# Mus musculus Sdsl, Serine dehydratase-like [Q8R238]

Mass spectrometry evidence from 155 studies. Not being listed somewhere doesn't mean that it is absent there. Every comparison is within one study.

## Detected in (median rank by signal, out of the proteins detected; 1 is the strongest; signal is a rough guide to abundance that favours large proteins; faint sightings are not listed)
* gonadal white adipocytes	no. 810 of 7600 (1 study)
* subcutaneous adipose tissue	no. 1100 of 6200 (2 studies, 240 to 1900)
* visceral adipose tissue	no. 1200 of 6300 (2 studies, 240 to 2200)
* preCFU-E bone marrow progenitors	no. 1000 of 4400 (1 study)
* preMegE bone marrow progenitors	no. 1100 of 4200 (1 study)
* lens fiber cells	no. 830 of 2300 (1 study)
* peritoneal mast cells	no. 1400 of 4700 (1 study)
* reticulocytes	no. 1200 of 2000 (1 study)
* distal colon	no. 2100 of 6000 (1 study)
* Paneth cells (Mus musculus with Salmonella enterica)	no. 1900 of 4600 (1 study)
* Paneth cells	no. 1900 of 4600 (1 study)
* nucleus pulposus	no. 1900 of 4300 (1 study)
* spinal cord	no. 2200 of 5400 (2 studies, 1800 to 2600)
* reprogrammed hepatocytes	no. 1900 of 3800 (1 study)
* BV-2 cells	no. 2800 of 8100 (1 study)
* ileum	no. 2500 of 6100 (1 study)
* hematopoietic stem cells	no. 2200 of 4900 (2 studies, 620 to 3800)
* epididymal white adipose tissue	no. 2500 of 6200 (3 studies, 1600 to 4200)
* testis	no. 2800 of 7200 (5 studies, 2300 to 4400)
* proximal colon	no. 2600 of 5900 (1 study)
* brown adipose tissue	no. 2400 of 5000 (8 studies, middle half 1700 to 2600)
* liver	no. 2500 of 5300 (57 studies, middle half 2000 to 3100)
* astrocytes	no. 2700 of 6200 (1 study)
* Ba/F3 cells	no. 1900 of 2900 (1 study)
* pancreas	no. 3100 of 7400 (2 studies, 2100 to 4000)
* cancer-associated fibroblasts	no. 2700 of 5500 (1 study)
* intestine	no. 2900 of 6200 (2 studies, 2100 to 3800)
* heart left ventricle	no. 2600 of 4700 (2 studies)
* heart	no. 2800 of 5200 (8 studies, middle half 2100 to 3000)
* podocytes	no. 3400 of 7400 (1 study)
* ovary	no. 3400 of 6900 (2 studies, 2200 to 4500)
* left ventricle	no. 2900 of 4900 (3 studies, 2200 to 3400)
* GT1-7 cells	no. 2600 of 3700 (1 study)
* right ventricle	no. 3000 of 5000 (2 studies, 2800 to 3100)
* intestinal organoids	no. 2900 of 4600 (3 studies, 1800 to 3100)
* cortex	no. 3600 of 6700 (1 study)
* AML12 cells	no. 3400 of 5800 (2 studies, 2600 to 4200)
* gonadal adipose tissue	no. 3600 of 6400 (1 study)
* hepatocytes	no. 3900 of 7700 (2 studies, 3400 to 4500)
* left atrium	no. 3300 of 5500 (1 study)
* hippocampus	no. 3500 of 5900 (4 studies, 3100 to 4800)
* right atrium	no. 3400 of 5500 (1 study)
* cerebral cortex	no. 3400 of 5700 (2 studies, 3000 to 3800)
* pericytes	no. 3200 of 5000 (1 study)
* kidney	no. 3900 of 6600 (8 studies, middle half 3100 to 4300)
* colon	no. 4400 of 8200 (4 studies, 2500 to 6500)
* spleen	no. 4500 of 8300 (5 studies, 3100 to 5300)
* intestinal epithelial cells	no. 4300 of 7300 (1 study)
* hypothalamus	no. 4000 of 6300 (3 studies, 3700 to 4900)
* lung adenocarcinoma cells	no. 3800 of 5500 (1 study)
* kidney glomerulus	no. 4800 of 8800 (1 study)
* colon epithelial cells	no. 4300 of 6800 (1 study)
* small intestine	no. 4300 of 6900 (1 study)
* kidney tubules	no. 4300 of 6600 (1 study)
* pancreatic islets	no. 4100 of 5900 (3 studies, 3800 to 5100)
* subcutaneous white adipose tissue	no. 4500 of 6900 (2 studies, 3600 to 5400)
* mast cells	no. 4400 of 6600 (1 study)
* striatum	no. 4900 of 7800 (1 study)
* brain	no. 4500 of 6600 (11 studies, middle half 3900 to 5000)
* large intestine	no. 4700 of 7300 (1 study)
* adipose tissue	no. 4500 of 6500 (1 study)
* thalamus	no. 5200 of 8800 (1 study)
* stomach	no. 5000 of 7700 (1 study)
* retina	no. 5000 of 7300 (1 study)
* lung	no. 6400 of 9700 (1 study)
* glomeruli	no. 6600 of 9700 (1 study)

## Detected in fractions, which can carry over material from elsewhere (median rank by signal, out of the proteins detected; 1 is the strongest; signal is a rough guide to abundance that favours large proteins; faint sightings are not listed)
* gonadal white adipocytes, culture medium	no. 1700 of 6900 (1 study)

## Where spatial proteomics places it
* cytoplasm	liver

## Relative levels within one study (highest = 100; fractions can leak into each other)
* liver 100, brain 52, kidney 48
* BV-2 cells 100, microglia 8
* brain 100, liver 78, kidney 52

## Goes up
* quizartinib (24 h) vs untreated — mouse Ba/F3 cells expressing FLT3-ITD with the insertion in the juxtamembrane domain — 1.7x (n=4)
* quizartinib (24 h) vs untreated — mouse Ba/F3 cells expressing FLT3-ITD with the insertion in the tyrosine kinase domain — 2.1x (n=4)
* 4 weeks vs 1 week of age — brain of C57BL/6J mice — 2.6x (n=9)
* differentiated enterocyte-like state (Wnt inhibition with IWP-2) vs crypt-like state (Wnt stimulation with CHIR99021) — mini-gut organoids grown from mouse Lgr5+ intestinal stem cells in Matrigel — 2.8x (n=3)
* differentiated (Wnt inhibition, IWP-2) vs crypt-like (Wnt stimulation, CHIR99021) — mini-gut organoids grown in Matrigel from mouse Lgr5+ intestinal stem cells — 2.9x (n=3)
* Apc/Smad4 intestinal cancer cachexia vs wild-type littermates, females — liver of C57BL/6N-background mice — 1.3x (n=2)
* SEKI melanoma xenograft cachexia vs tumour-free controls, males — liver of BALB/c nude mice — 1.3x (n=2)
* hepatocyte-specific Atg7 knockout vs control — cytoplasmic fraction of livers from 3-month-old C57BL/6 mice — 1.5x
* beta-cell Vps41 knockout vs floxed control — pancreatic islets of female mice — 1.8x (n=3)
* cold (5 °C) vs thermoneutral (30 °C), 3 weeks — subcutaneous white adipose tissue of male C57BL/6J mice — 2.1x (n=5)

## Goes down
* wild-type C. rodentium-attached cells (6 dpi) vs uninfected — EpCAM+ colonic epithelial cells sorted from distal colon of C57BL/6 mice — 2.6x (n=3)
* CRM12 C. rodentium-attached cells (6 dpi) vs uninfected — EpCAM+ colonic epithelial cells sorted from distal colon of C57BL/6 mice — 2.4x (n=3)
* treated vs untreated — distal colon of mice — 1.6x (n=8)
* wild-type Citrobacter rodentium infection vs uninfected — intestinal epithelial cells isolated from the colon of mice — 1.7x (n=2)
* 30% caloric restriction vs ad libitum feeding, both with vehicle — kidney of adult male C57Bl6 mice — quantified only in ad libitum (n=5)
* advanced NASH (fibrotic) vs normal — liver of mice — 1.8x (n=8)
* high-fat diet vs low-fat diet — liver of mice — 1.5x (n=5)
* IgE and IL-33 vs untreated — cultured primary mouse mast cells — 2.2x (n=4)
* Pkp2 conditional knockout vs control — right ventricle of mice — 1.4x (n=5)
* 4 weeks vs 1 week of age — spleen of C57BL/6J mice — 1.8x (n=10)

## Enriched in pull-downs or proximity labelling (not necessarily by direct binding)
* C15-TurboID proximity labeling vs 802-TurboID control — streptavidin pull-downs from mouse cells expressing ectromelia virus C15 protein constructs — quantified only in Turbo-C15 (n=5)
* PROX1 pull-down vs IgG control, with benzonase — benzonase-treated chromatin immunoprecipitates from formaldehyde-crosslinked liver of C57BL/6N mice — 2.1x (n=4)

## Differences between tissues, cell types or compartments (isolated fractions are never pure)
* kidney vs brain — Mus musculus — 1.9x lower (n=2)
* kidney vs liver, ZT7 — Mus musculus nuclear extract — 2.2x lower (n=3)
* liver vs brain — Mus musculus — 1.9x higher (n=2)
* lung vs liver, ZT7 — Mus musculus nuclear extract — 5.5x lower (n=3)
* lung vs liver, ZT10 — Mus musculus nuclear extract — 4.6x lower (n=3)
* sorted mast cells vs total peritoneal exudate cells — Mus musculus — 15x higher (n=6)